## Zea mays ZEAMMB73_Zm00001d004342 (Natterin-4)

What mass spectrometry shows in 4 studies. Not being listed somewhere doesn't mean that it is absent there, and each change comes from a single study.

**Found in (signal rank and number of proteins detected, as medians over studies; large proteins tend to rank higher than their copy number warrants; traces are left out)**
- leaf [no. 680 of 1500 (3 studies, 63 to 1100)]

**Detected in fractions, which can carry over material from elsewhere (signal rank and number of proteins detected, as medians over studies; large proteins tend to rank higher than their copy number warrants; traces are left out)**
- leaf, depleted of abundant proteins [no. 150 of 2100 (1 study)]

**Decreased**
- low nitrogen (10% N) vs high nitrogen (100% N) [leaves of popcorn inbred line P2 (high nitrogen use efficiency) at V6 stage]: 9× (n=3)
- drought (10 days) vs well-watered, in inbred B73 [RuBisCO-depleted leaf extracts of maize inbred B73]: 2.5× (n=3)
- PEG osmotic stress vs control in tolerant line [leaves of popcorn maize seedlings of the osmotic-tolerant inbred line 1824-2]: 22× (n=3)
- PEG osmotic stress vs control in sensitive line [leaves of popcorn maize seedlings of the osmotic-sensitive inbred line 1877-3]: 22× (n=3)